**RPL5 Large ribosomal subunit protein uL5c in Arabidopsis thaliana**

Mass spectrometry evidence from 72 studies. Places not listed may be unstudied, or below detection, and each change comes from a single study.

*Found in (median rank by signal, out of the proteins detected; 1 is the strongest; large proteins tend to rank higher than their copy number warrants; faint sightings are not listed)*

  rosette  #120 of 2500 (5 studies, 93 to 410)
  whole plant  #250 of 4600 (5 studies, 130 to 470)
  seedling  #240 of 3800 (21 studies, middle half 180 to 360)
  shoot  #260 of 4400 (5 studies, 94 to 540)
  seedling (Arabidopsis thaliana with Actinacidiphila cocklensis)  #220 of 2400 (1 study)
  seedling (Arabidopsis thaliana with Actinacidiphila bryophytorum)  #220 of 2400 (1 study)
  leaf  #270 of 2100 (17 studies, middle half 160 to 320)
  leaf epidermis (Arabidopsis thaliana with Fusarium graminearum)  #580 of 3600 (1 study)
  leaf epidermis  #740 of 3700 (1 study)
  seed  #1200 of 4600 (2 studies, 880 to 1600)
  mature pollen  #1500 of 3700 (1 study)
  dry seed  #1700 of 2800 (1 study)
  root  #2700 of 7100 (4 studies, 1100 to 3100)
  cell suspension culture  #2700 of 4800 (1 study)

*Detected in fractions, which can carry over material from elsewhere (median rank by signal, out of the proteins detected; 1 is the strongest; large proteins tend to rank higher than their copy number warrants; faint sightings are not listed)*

  seed, monosomes  #140 of 6300 (1 study)
  leaf, soluble fraction  #130 of 2000 (2 studies, 110 to 150)
  leaf, cell wall  #170 of 2300 (1 study)
  thylakoid, stroma lamellae  #72 of 410 (1 study)
  thylakoid, grana  #62 of 240 (1 study)
  leaf, chloroplasts  #160 of 1400 (1 study)
  leaf, thylakoid membranes  #150 of 1100 (3 studies, 110 to 200)
  leaf, ammonium sulfate fraction  #220 of 1300 (1 study)
  chloroplasts  #390 of 3700 (1 study)
  cotyledon, soluble fraction  #310 of 1800 (1 study)
  leaf, membranes  #390 of 2000 (2 studies, 360 to 410)
  inflorescence, nuclei-enriched extract  #510 of 3200 (1 study)
  leaf nuclei, nuclear extract  #390 of 1600 (1 study)
  shoot, thylakoids  #660 of 2600 (1 study)
  seed, polysomes  #1600 of 5300 (1 study)

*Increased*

  48 h vs 26 h after imbibition, in seeds of Arabidopsis thaliana Col-0: 3.3x (n=3)
  72 h vs 48 h after imbibition, in seeds of Arabidopsis thaliana Col-0: 3.2x (n=3)
  imbibed (48 h) vs freshly harvested seeds, polysomal fraction, in seeds of Arabidopsis thaliana accession Col-0: 7.3x (n=3)
  clpc1 mutant vs wild type, in seedlings of Arabidopsis thaliana Col-0: 1.8x (n=3)
  24 h white light vs 0 h (etiolated), in whole seedlings of Arabidopsis thaliana Col-0 grown 3 days in the dark: 2.9x (n=3)
  48 h white light vs 0 h (etiolated), in whole seedlings of Arabidopsis thaliana Col-0 grown 3 days in the dark: 4.7x (n=3)
  72 h white light vs 0 h (etiolated), in whole seedlings of Arabidopsis thaliana Col-0 grown 3 days in the dark: 6.5x (n=3)
  96 h white light vs 0 h (etiolated), in whole seedlings of Arabidopsis thaliana Col-0 grown 3 days in the dark: 6.1x (n=3)
  light-grown vs dark-grown, in Arabidopsis thaliana cell suspension cultures: 2.1x (n=4)

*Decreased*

  combined high light and chilling stress (72 h) vs control conditions, in Col-0, in rosette leaves of Arabidopsis thaliana Col-0 plants: 1.7x (n=3)
  simultaneous copper and iron deficiency vs control, in rosette leaves of hydroponically grown Arabidopsis thaliana Col-0 plants: 1.9x (n=4)
  300 mM mannitol vs control, 6 h, in roots of Arabidopsis thaliana Col-0 seedlings: 2.9x (n=4)
  Cvi-0 vs Col-0, imbibed seeds, monosomal fraction, in seeds of Arabidopsis thaliana accession Cvi-0 vs seeds of Arabidopsis thaliana accession Col-0: 4.6x (n=3)
  bpg2 mutant with heterozygous uS10c deletion vs wild type, in 3-day-old Arabidopsis thaliana seedlings: 2.7x (n=3)
  150 mM NaCl for 2 days vs untreated, in Col-0, in seedlings of Arabidopsis thaliana Col-0: 4x (n=3)
  150 mM NaCl for 2 days vs untreated, in bes1-D, in seedlings of Arabidopsis thaliana bes1-D mutant: 3.3x (n=3)
  lincomycin vs untreated, in Col-0, in 6-day-old Arabidopsis thaliana Col-0 seedlings: 92x (n=3)
  lincomycin vs untreated, in gun1-102 mutant, in 6-day-old Arabidopsis thaliana gun1-102 mutant seedlings: 86x (n=3)
  var1-1 mutant vs wild type, under cold stress at 12 °C, in whole Arabidopsis thaliana plants: 2.5x (n=3)
  nitrogen starvation vs control with nitrogen, in Arabidopsis thaliana Col-0 plants: 3.2x (n=4)
  nitrogen starvation vs control with nitrogen, in atg5 knockout, in Arabidopsis thaliana plants: 5.1x (n=4)
  nitrogen starvation vs control with nitrogen, in atg7 knockout, in Arabidopsis thaliana plants: 5.9x (n=4)
  nitrogen starvation vs control with nitrogen, in atg8 nine-gene mutant, in Arabidopsis thaliana plants: 3.9x (n=4)